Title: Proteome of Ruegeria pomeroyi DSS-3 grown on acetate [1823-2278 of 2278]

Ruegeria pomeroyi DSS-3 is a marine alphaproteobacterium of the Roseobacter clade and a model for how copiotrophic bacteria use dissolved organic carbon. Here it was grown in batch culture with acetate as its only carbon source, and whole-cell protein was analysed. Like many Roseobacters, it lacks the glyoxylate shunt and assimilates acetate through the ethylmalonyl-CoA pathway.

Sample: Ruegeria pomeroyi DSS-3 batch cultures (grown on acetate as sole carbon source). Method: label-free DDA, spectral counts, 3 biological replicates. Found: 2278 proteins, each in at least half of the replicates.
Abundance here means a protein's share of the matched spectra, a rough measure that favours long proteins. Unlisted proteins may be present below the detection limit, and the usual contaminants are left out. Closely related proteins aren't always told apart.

rank	gene_or_accession	description	abundance (ppm)
1823	coaE	Dephospho-CoA kinase	69
1824	SPO3393	SnoaL-like domain-containing protein	69
1825	SPO1453	Transcriptional regulator, MarR family	69
1826	SPO3135	Peptidase, T4 family	69
1827	ttcA	tRNA-cytidine(32) 2-sulfurtransferase	69
1828	SPO0454	Transcriptional regulator, LysR family	69
1829	SPO2140	Cold shock DNA-binding domain protein	69
1830	SPO0410	Molybdopterin-synthase adenylyltransferase	69
1831	SPO3700	Enoyl-CoA hydratase/isomerase family protein	69
1832	SPO0876	Cupin type-2 domain-containing protein	69
1833	SPO2943	Hydrolase, alpha/beta fold family	69
1834	SPO1967	Acyl-CoA dehydrogenase, putative	69
1835	SPO1780	Transcriptional regulator, TetR family	69
1836	SPO3766		69
1837	SPO2209	Putative glutamate--cysteine ligase 2	69
1838	SPO3010		69
1839	SPO0553	Glycosyltransferase, group 1	69
1840	trhO	tRNA uridine(34) hydroxylase	68
1841	SPO2346	Sarcosine oxidase, delta subunit family	68
1842	SPO3657	Hydrolase, haloacid delahogenase-like family	68
1843	SPO1148		68
1844	SPO1725	Methyltransferase FkbM domain-containing protein	68
1845	SPO3129	Recombinase XerC	68
1846	SPO0599		68
1847	SPO0404	Phosphoglycerate mutase family protein	68
1848	SPO1349	Lipoprotein, putative	68
1849	SPO3303	GDSL-like lipase/acylhydrolase, putative	68
1850	SPO3360		68
1851	SPO0880	Thioesterase family protein	68
1852	SPOA0211	Na/Pi-cotransporter family protein	68
1853	SPO1566	DNA-binding response regulator, LuxR family	67
1854	SPO1401	Aminotransferase, class III	67
1855	SPO0068	Transcriptional regulator, putative	67
1856	SPO3230	Aminotransferase, classes I and II	67
1857	SPOA0399	R body protein RebB-like protein	67
1858	SPOA0449	Phytanoyl-CoA dioxygenase family protein	67
1859	SPO2353	Phytanoyl-CoA dioxygenase	67
1860	SPO0590		67
1861	SPO0931	Response regulator	67
1862	SPOA0404	Enoyl-CoA hydratase/isomerase family protein	67
1863	xseB	Exodeoxyribonuclease 7 small subunit	66
1864	SPO1965	Oxidoreductase, short chain dehydrogenase/reductase family	66
1865	SPO1288	Peptidase M15A C-terminal domain-containing protein	65
1866	SPO0515	Replication-associated recombination protein A	65
1867	SPO1237	Metallo-beta-lactamase domain-containing protein	65
1868	SPO0707	Transcriptional regulator, DeoR family	64
1869	SPOA0237		64
1870	tdk	Thymidine kinase	63
1871	SPO3548	Tyrosine specific protein phosphatases domain-containing protein	63
1872	SPO2669	2-oxoglutarate-dependent ethylene/succinate-forming enzyme	63
1873	SPO1950		63
1874	SPO1457	Thioesterase family protein	63
1875	SPO3327	Creatinase	63
1876	SPO0881	Ribbon-helix-helix protein CopG domain-containing protein	63
1877	SPO0575		63
1878	SPO1627	MobA-like NTP transferase domain-containing protein	63
1879	SPO0871	5-hydroxyisourate hydrolase	63
1880	SPO2361	histidine kinase	63
1881	SPO2950	TPM domain-containing protein	63
1882	SPO2868		62
1883	SPOA0143	Transcriptional regulator, IclR family	62
1884	SPO3248	Acetyltransferase, GNAT family	62
1885	SPO3113	Uncharacterized protein	62
1886	SPO2905	DUF952 domain-containing protein	62
1887	aroQ	3-dehydroquinate dehydratase	61
1888	SPO1270	Lactoylglutathione lyase, putative	61
1889	SPO0831	Xanthine dehydrogenase family protein, medium subunit	61
1890	SPO0860	Xylose repressor, putative	61
1891	SPO2350	Putative pre-16S rRNA nuclease	61
1892	tsaD	tRNA N6-adenosine threonylcarbamoyltransferase	61
1893	SPO3856	YCII-related domain protein	61
1894	SPO0580	Oxidoreductase, 2-nitropropane dioxygenase family	61
1895	SPO1208	Voltage-gated chloride channel family protein	61
1896	SPO1759		61
1897	SPO3578	methylated-DNA--[protein]-cysteine S-methyltransferase	61
1898	SPO2648	Sulfotransferase family protein	61
1899	SPO0006	Heme chaperone HemW	61
1900	SPO1106	Glyoxalase-like domain-containing protein	61
1901	pqqE	PqqA peptide cyclase	61
1902	SPO0307		61
1903	SPO0989	Transcriptional regulator SoxR	61
1904	SPO3841	Transcriptional regulator, TetR family	60
1905	SPO2168		60
1906	SPOA0075	N-acetyltransferase domain-containing protein	60
1907	SPO3741		60
1908	SPO2124	Pseudouridine synthase	60
1909	SPO3406	Transcriptional regulator, TetR family	60
1910	SPO3137	Uncharacterized protein	60
1911	SPOA0029		60
1912	SPO0769	Bordetella uptake gene family protein	60
1913	SPO2450	Asp/Glu/Hydantoin racemase family protein	60
1914	SPOA0276		60
1915	SPO2658		60
1916	SPO3615	Transcriptional regulator, AraC family	60
1917	SPO2683		60
1918	SPO3134		60
1919	SPO0843	Glycosyl transferase, group 2 family protein	59
1920	SPO2775	DUF5333 domain-containing protein	59
1921	SPOA0244	Dihydrodipicolinate synthase family protein	59
1922	SPO2967	N-acetylmuramoyl-L-alanine amidase	59
1923	SPOA0044		59
1924	SPO0241	Transcriptional regulator, LysR family	59
1925	SPO2977	Adenylate/guanylate cyclase	59
1926	SPO1446	Cyclase, putative	59
1927	SPO2644	VWA domain containing CoxE-like family protein	59
1928	lipB	Octanoyltransferase	59
1929	SPO2900	Rhodanese domain-containing protein	58
1930	SPO3439	Enoyl-CoA hydratase/isomerase family protein	58
1931	SPOA0095	Uncharacterized protein	58
1932	SPO1436	L-carnitine dehydrogenase/betainyl-CoA thioesterase	58
1933	dddQ	Dimethylsulfoniopropionate lyase DddQ	58
1934	SPO0921	Transporter, AcrB/AcrD/AcrF family	58
1935	SPO3568	Uncharacterized protein	58
1936	SPO2055		58
1937	SPO1136		57
1938	SPOA0146	3-hydroxy-D-aspartate aldolase	57
1939	SPO1573		57
1940	SPO1008	DUF2155 domain-containing protein	57
1941	SPO0922	Glyoxalase/fosfomycin resistance/dioxygenase domain-containing protein	57
1942	SPO3218		57
1943	SPO0296	UPF0301 protein SPO0296	57
1944	SPO3470	Transcriptional regulator, GntR family	57
1945	SPO0087	Porin domain-containing protein	56
1946	SPO2896		56
1947	SPO3776	Oligopeptide/dipeptide ABC transporter, permease protein	56
1948	SPO3072	SURF1-like protein	55
1949	SPO1435	NADPH dependent quinone reductase	55
1950	SPO3682	Monooxygenase	54
1951	SPO2479	DUF985 domain-containing protein	54
1952	SPO2318	Mth938-like domain-containing protein	54
1953	SPO3688	Extradiol ring-cleavage dioxygenase family protein	54
1954	SPO0189	ABC transporter substrate-binding protein	54
1955	SPO3208	Glutathione S-transferase family protein	54
1956	SPO2931	Cupin type-2 domain-containing protein	54
1957	SPO0996		54
1958	SPO1641	Beta-lactamase	54
1959	SPO0821	Transcriptional regulator, MarR family	54
1960	SPO3001	YARHG domain-containing protein	54
1961	pqqD	PqqA binding protein	54
1962	SPO1343	Glutathione S-transferase family protein	54
1963	SPOA0352	Aminotransferase, class III	54
1964	SPO2765		54
1965	SPO1364a	Uncharacterized protein	54
1966	SPO3098	ATP-dependent helicase, DEAD/DEAH box family	53
1967	rpmH	Large ribosomal subunit protein bL34	53
1968	SPO1057	Transcriptional regulator, AraC family	53
1969	SPO3144	Uncharacterized protein	53
1970	SPO0995		53
1971	rnhA	Ribonuclease H	53
1972	SPO3732	Uncharacterized protein	53
1973	SPO1363		53
1974	SPO3627	Uncharacterized protein	53
1975	SPO3437	Mechanosensitive ion channel family protein	53
1976	SPO0129	Peptidase, T4 family	53
1977	SPO2818	DUF3422 domain-containing protein	53
1978	SPO2044	Lipoprotein, putative	53
1979	SPO0321	Methyltransferase small domain-containing protein	53
1980	SPO3289	Phenylacetate-CoA ligase, putative	53
1981	SPO0746	Phosphatidic acid phosphatase type 2/haloperoxidase domain-containing protein	52
1982	SPO1777	dihydrouracil dehydrogenase (NAD(+))	52
1983	SPO0852	Oxidoreductase, Gfo/Idh/MocA family	52
1984	SPO1834	Acetamidase/formamidase family protein	52
1985	SPO2952	TrkA domain protein	52
1986	SPOA0235		52
1987	SPO0741		52
1988	SPO3299	Transcriptional regulator, TetR family	52
1989	rbfA	Ribosome-binding factor A	52
1990	SPO0928	Restriction endonuclease BglII	52
1991	lpxK	Tetraacyldisaccharide 4'-kinase	52
1992	SPO3552	Oxidoreductase, FAD-binding protein	52
1993	SPO1110	Transcriptional regulator, LysR family	52
1994	SPOA0145	Pyridoxal-phosphate dependent enzyme	52
1995	SPO0543	FAD dependent oxidoreductase domain-containing protein	52
1996	SPOA0408	Alpha/beta hydrolase fold-3 domain-containing protein	52
1997	SPO0405	Bifunctional adenosylcobalamin biosynthesis protein	52
1998	SPO2099		52
1999	bpt	Aspartate/glutamate leucyltransferase	52
2000	SPO3780	Membrane protein, putative	52
2001	SPOA0400	Endoribonuclease L-PSP family protein	52
2002	SPO0116		52
2003	SPO0281	YHS domain protein	52
2004	SPO0222		52
2005	SPO3551	Acetyltransferase, GNAT family	51
2006	SPO2398		51
2007	SPO2362	Amino acid ABC transporter, periplasmic amino acid-binding protein	51
2008	SPO0581	Mycothiol-dependent maleylpyruvate isomerase metal-binding domain-containing protein	51
2009	SPO0233	Transcriptional regulator, AsnC family	51
2010	SPO2864	CobG	51
2011	SPOA0259	Transcriptional regulator, LacI family	51
2012	SPO0045		51
2013	SPO1676	Acetyltransferase, GNAT family	51
2014	SPO2063	Acetyltransferase, GNAT family	51
2015	SPO3379	Transcriptional regulator, LysR family	51
2016	SPO2527		51
2017	SPOA0286	ThiJ/PfpI family protein	51
2018	SPO2229	Ferritin-like domain-containing protein	51
2019	SPO3827	UPF0178 protein SPO3827	51
2020	mtoX	Methanethiol oxidase	50
2021	SPO0678	Agmatinase, putative	50
2022	SPO2550	Transcriptional regulator, GntR family	50
2023	SPO3597	Tryptophan 2-monooxygenase	50
2024	SPOA0343	EthD domain-containing protein	49
2025	SPO0476		49
2026	SPO2286		47
2027	ctaG	Cytochrome c oxidase assembly protein CtaG	47
2028	SPO3241	Asp/Glu/Hydantoin racemase family protein	47
2029	SPO0315	EthD domain-containing protein	46
2030	SPO2298	DUF3445 domain-containing protein	46
2031	msrP	Protein-methionine-sulfoxide reductase catalytic subunit MsrP	46
2032	SPO2879	Transcriptional regulator, LysR family	46
2033	SPO2245	Methyltransferase type 11 domain-containing protein	46
2034	SPO0992		45
2035	mscL	Large-conductance mechanosensitive channel	45
2036	SPO0188	histidine kinase	45
2037	SPO1356	Methyltransferase, FkbM family	45
2038	SPO0517	HAD-superfamily hydrolase, subfamily IA, variant 1	45
2039	SPO1859	Phosphatase, Ppx/GppA family	45
2040	SPO1964	Uncharacterized protein	45
2041	SPO0023	Hydrolase, NUDIX family	45
2042	SPO0407	Haem-binding uptake Tiki superfamily ChaN domain-containing protein	45
2043	SPO1513	YNCE-like beta-propeller domain-containing protein	45
2044	SPO0564	Aminomethyl transferase family protein	45
2045	SPO0800	Choline sulfatase, putative	45
2046	SPO2892	Rhodanese domain-containing protein	45
2047	SPO2584	Glyoxalase family protein	45
2048	SPO0475	Phosphonate metabolism protein	44
2049	SPO2978	Adenylate/guanylate cyclase	44
2050	SPO0164	Oxidoreductase, FMN-binding/pyridine nucleotide-disulfide oxidoreductase	44
2051	SPOA0348	HTH marR-type domain-containing protein	44
2052	SPO2449	Peptidase A2 domain-containing protein	44
2053	SPO1806	Flavin reductase domain protein	44
2054	SPO1900		44
2055	SPO2370	Sodium:alanine symporter family protein	44
2056	SPO1533	Glycosyl transferase, group 1 family protein	44
2057	acpS	Holo-[acyl-carrier-protein] synthase	44
2058	SPO1626	Type I secretion target repeat protein	44
2059	SPO1226a	Uncharacterized protein	44
2060	SPO1861	Virulence factor domain-containing protein	44
2061	SPO1271	Surface lipoprotein assembly modifier C-terminal domain-containing protein	44
2062	SPO1278	DoxX	44
2063	SPOA0209	Oxidoreductase, FAD-binding protein	44
2064	SPO0899	Uncharacterized protein	44
2065	SPO2602	Transcriptional regulator, RpiR family	44
2066	SPO3603	Medium/long-chain acyl-CoA thioesterase YigI	44
2067	SPO0700	Molybdenum-binding transcriptional regulator, ModE family	44
2068	SPO2503	SPOR domain-containing protein	43
2069	SPO2836	DNA-binding protein, putative	43
2070	SPO3002	Lipase, putative	43
2071	SPO3016		43
2072	tilS	tRNA(Ile)-lysidine synthase	43
2073	SPO3140	TIGR01620 family protein	43
2074	SPO2983		43
2075	SPO3479		43
2076	SPO2334	CAAX amino terminal protease family protein	43
2077	SPO3645	Transcriptional regulator, putative	43
2078	SPO3672	Uncharacterized protein	43
2079	SPO3687	Decarboxylase, pyridoxal-dependent	43
2080	SPOA0403	Acyl-CoA dehydrogenase family protein	43
2081	SPO3747	VOC domain-containing protein	43
2082	SPO3749	Class II aldolase/adducin N-terminal domain protein	43
2083	SPO0863		43
2084	SPO0842	Glycosyl transferase, group 1 family protein	43
2085	SPOA0325	Nitronate monooxygenase	43
2086	SPO3583		43
2087	SPO2622	Acetyltransferase, GNAT family	43
2088	SPO1542	Renal dipeptidase family protein	43
2089	SPO0084		43
2090	SPO0313	Glyoxalase family protein	43
2091	engB	Probable GTP-binding protein EngB	43
2092	SPO1468	Aminotransferase family protein	43
2093	SPO1747	Sarcosine oxidase, gamma subunit family	43
2094	SPO1574	Glutamate synthase family protein	43
2095	SPO1565	Citrate lyase, putative	43
2096	SPO1107	Phosphinothricin N-acetyltransferase, putative	42
2097	SPO1657	Oligopeptide/dipeptide ABC transporter, permease protein	42
2098	SPO2902	Glutathione S-transferase family protein	42
2099	SPO2837	gamma-glutamyl-gamma-aminobutyrate hydrolase	42
2100	SPOA0260	Aldehyde dehydrogenase family protein	42
2101	SPO3282	N-formylglutamate amidohydrolase family protein	42
2102	SPO1547	Peptide/opine/nickel uptake family ABC transporter, ATP-binding protein	42
2103	SPO0654		42
2104	SPO0997		42
2105	SPO2323	Small-conductance mechanosensitive channel	42
2106	rlmE	Ribosomal RNA large subunit methyltransferase E	42
2107	SPO1971	Enoyl-CoA hydratase/isomerase family protein	42
2108	SPO2173	histidine kinase	42
2109	SPO0295	Thiol:disulfide interchange protein DsbD N-terminal domain-containing protein	42
2110	SPO1695	Hydantoin utilization protein, putative	42
2111	SPO1447	Oxidoreductase, short chain dehydrogenase/reductase family	42
2112	SPO1883	Uncharacterized protein	42
2113	SPO0777	Enoyl-CoA hydratase/isomerase family protein	41
2114	SPO2227	AsmA-like C-terminal domain-containing protein	41
2115	SPO0764	Cytochrome P450 family protein	41
2116	SPO3251	N-acetyltransferase domain-containing protein	41
2117	SPO1305	ABC transporter, permease protein, HisMQ family	41
2118	SPO2196	Diaminopropionate ammonia-lyase	41
2119	SPO1086		40
2120	SPO0584		40
2121	SPO2866		38
2122	hisI	Phosphoribosyl-AMP cyclohydrolase	38
2123	SPO0109	Membrane protein, putative	37
2124	SPOA0169	MOSC domain protein	37
2125	SPO3351	Aha1 domain protein	37
2126	acpP	Acyl carrier protein	37
2127	SPO1245	ABC transporter, permease protein	37
2128	SPO0703	Oligopeptide ABC transporter, ATP-binding protein	37
2129	SPO1281	Uncharacterized protein	37
2130	SPO1840	Glucokinase regulator-related protein	37
2131	SPO1898	Cytochrome P450 family protein	37
2132	SPO1522	Rhodanese domain-containing protein	36
2133	SPO0982	Uncharacterized protein	36
2134	SPO1969	Oxidoreductase, zinc-binding dehydrogenase family	36
2135	SPO1439	DNA binding protein, putative	36
2136	SPO1304	His/Glu/Gln/Arg/opine family ABC transporter, permease protein	36
2137	SPO3015		36
2138	SPO3453	Uncharacterized protein	36
2139	SPO0060		36
2140	SPO1615	Cyclic nucleotide-binding protein	36
2141	SPO1404	Membrane protein, putative	36
2142	SPO3592	Transcriptional regulator, LysR family	36
2143	SPO0571	PKD domain protein	36
2144	SPO1188	NAD(FAD)-utilizing dehydrogenase	36
2145	SPO0753		36
2146	SPO0524	4Fe-4S ferredoxin-type domain-containing protein	36
2147	SPO2399		35
2148	SPO3532		35
2149	SPOA0389	Transcriptional regulator, MerR family	35
2150	SPO2463	DUF1499 domain-containing protein	35
2151	SPOA0236		35
2152	SPO0809	DUF2237 domain-containing protein	35
2153	SPO0793		35
2154	SPO0890	Lipase, putative	35
2155	SPO1511	Efflux ABC transporter, ATP-binding protein	35
2156	SPOA0268	Transcriptional regulator, IclR family	35
2157	SPO3846	Zinc finger CHCC-type domain-containing protein	35
2158	SPO0071	Competence protein F, putative	35
2159	SPO0413	Cys/Met metabolism PLP-dependent enzyme family protein	35
2160	SPO1012	Transcriptional regulator, LuxR family	35
2161	SPO3607	EBNA-1 nuclear protein	35
2162	znuC	Zinc import ATP-binding protein ZnuC	35
2163	SPO3436	NAD(FAD)-utilizing dehydrogenase	35
2164	SPO0634	D-lactate dehydrogenase (cytochrome)	35
2165	SPO0036	Glycosyl transferase, group 2 family protein	35
2166	SPO0572	Adenylate/guanylate cyclase	35
2167	SPO2232	DUF3179 domain-containing protein	35
2168	SPO1979	Acyltransferase, putative	35
2169	SPO3541	NAD(+) diphosphatase	35
2170	SPO0978		34
2171	SPO2428	6-phosphogluconate dehydrogenase domain protein	34
2172	SPO3310	DUF3775 domain-containing protein	34
2173	SPO3452a	Uncharacterized protein	34
2174	SPO1448	Thiolase C-terminal domain-containing protein	34
2175	SPO1218	Site-specific recombinase, phage integrase family	34
2176	SPO2341	Methyltransferase, FkbM family	34
2177	SPOA0141	Antitoxin Xre/MbcA/ParS-like toxin-binding domain-containing protein	34
2178	SPOA0407	Anthraniloyl-CoA monooxygenase	34
2179	SPO1066	Uncharacterized protein	34
2180	SPO3904	Heat shock protein	34
2181	SPO0901	Adenylate/guanylate cyclase	34
2182	SPO2745	Cobalamin biosynthesis protein CbiX	34
2183	SPOA0415	ThiS family protein	34
2184	SPO1836	Oxidoreductase, Gfo/Idh/MocA family	34
2185	rppH	RNA pyrophosphohydrolase	34
2186	SPO0925	Probable branched-chain-amino-acid aminotransferase	34
2187	SPO1089	DUF465 domain-containing protein	34
2188	SPO2548	Oxidoreductase, zinc-binding dehydrogenase family	34
2189	SPO0775	Acyl-CoA dehydrogenase family protein	34
2190	SPO2519	PIN domain-containing protein	34
2191	SPO2029	Glutamine amidotransferases class-II domain protein	34
2192	SPO3562		34
2193	SPO0257	DUF4142 domain-containing protein	34
2194	SPOA0186	Rrf2 family protein	34
2195	SPO1589	Carboxymuconolactone decarboxylase family protein	33
2196	SPO3521	FixH protein, putative	33
2197	SPO0579	Acetyl-CoA carboxylase, biotin carboxylase, putative	33
2198	SPO3358	Serine/threonine protein phosphatase family protein	33
2199	SPO0660		33
2200	SPO1532	Uncharacterized protein	33
2201	SPO2190		33
2202	SPO2714	Peptidase, M50 family	33
2203	SPOA0417	Transcriptional regulator, GntR family	33
2204	SPO0160	3'-phosphate/5'-hydroxy nucleic acid ligase	33
2205	SPO3704		33
2206	SPO3146	GumN family protein	28
2207	SPO2139	DUF192 domain-containing protein	28
2208	gatC	Aspartyl/glutamyl-tRNA(Asn/Gln) amidotransferase subunit C	28
2209	SPOA0381	Spermidine/putrescine ABC transporter, periplasmic substrate-binding protein	28
2210	SPO3869	tRNA threonylcarbamoyladenosine biosynthesis protein TsaE	28
2211	SPO3733	Putative pterin-4-alpha-carbinolamine dehydratase	28
2212	SPO2582	Membrane protein, putative	28
2213	SPO1541	Transcriptional regulator, LysR family	28
2214	SPO1205		28
2215	SPO0961	Putative zinc ribbon domain-containing protein	28
2216	SPO0766	Iron-sulfur cluster-binding protein	28
2217	SPO0725	Bacterial SH3 domain family protein	28
2218	SPO0122	YGGT family protein	27
2219	SPO0840	Chain length determinant protein, putative	27
2220	SPO1160	Thioredoxin domain-containing protein	27
2221	SPO0768	Transcriptional regulator, IclR family	27
2222	SPO2097		27
2223	SPO1982	DUF3553 domain-containing protein	27
2224	SPO2192a		27
2225	anmK	Anhydro-N-acetylmuramic acid kinase	27
2226	SPO3421	UPF0434 protein SPO3421	27
2227	SPO2884	DUF302 domain-containing protein	26
2228	SPO2073	SH3b domain-containing protein	26
2229	SPO1994	Membrane fusion protein (MFP) family protein	26
2230	SPO1936	Branched-chain amino acid ABC transporter, permease protein	26
2231	SPO2515	VWA containing CoxE family protein	26
2232	SPO2522	Uncharacterized protein	26
2233	SPO2635		26
2234	rsmG	Ribosomal RNA small subunit methyltransferase G	26
2235	SPO1843	SIS domain protein	26
2236	SPO2409	Oxidoreductase, short chain dehydrogenase/reductase family	26
2237	SPO2947	Cupin family protein	26
2238	SPO1736	Transcriptional regulator, TetR family	26
2239	SPO0042	Alkylated DNA repair protein, putative	26
2240	SPO1230	TraD/TraG TraM recognition site domain-containing protein	26
2241	SPO3464	Aminoglycoside phosphotransferase domain-containing protein	26
2242	SPO3698	Hydrolase, putative	26
2243	SPO0986		26
2244	SPO1025	histidine kinase	25
2245	SPO1049	DNA (cytosine-5-)-methyltransferase	25
2246	SPO3878		25
2247	SPO1236	Uncharacterized protein	25
2248	SPO1935	Branched-chain amino acid ABC transporter, permease protein	25
2249	SPO0550	Polysaccharide deacetylase	25
2250	SPO0266	HD domain protein	25
2251	SPO0676		25
2252	tauB	Taurine import ATP-binding protein TauB	25
2253	SPO1019	Branched-chain amino acid ABC transporter, permease protein	25
2254	SPO3739	Hydantoinase/oxoprolinase family protein	25
2255	SPO0151		25
2256	SPO3096	ATPase	25
2257	SPO2580	Uncharacterized protein	25
2258	SPO3321	Uncharacterized protein	25
2259	SPO2482	Endonuclease/exonuclease/phosphatase family protein	25
2260	SPO0618	Transcriptional regulator, AraC family	25
2261	SPO0745	Peptidase S8/S53 domain-containing protein	25
2262	SPO2182	Permease, putative	25
2263	SPO0971	Oxidoreductase, GMC family	25
2264	SPO3838	DUF1643 domain-containing protein	25
2265	SPO1399	Transcriptional regulator, AraC family	25
2266	SPO1461	Hydantoin racemase	25
2267	SPO2544	Amidohydrolase family protein	24
2268	SPO2171	Transcriptional regulator, LysR family	24
2269	SPO0829	6-hydroxynicotinate reductase	24
2270	SPO1688	Thioesterase family protein	24
2271	SPO3211	Methyltransferase domain-containing protein	24
2272	SPO1977	Uncharacterized protein	24
2273	SPO0832	Transcriptional regulator, LysR family	24
2274	SPO1825	Glutamine synthetase family protein	24
2275	SPOA0451	Transcriptional regulator, MarR family	24
2276	SPOA0425	Acetyl-CoA acyltransferase/thiolase	24
2277	SPOA0256	Ribose ABC transporter, periplasmic ribose-binding protein	24
2278	SPOA0116	Fumarylacetoacetate hydrolase family protein	24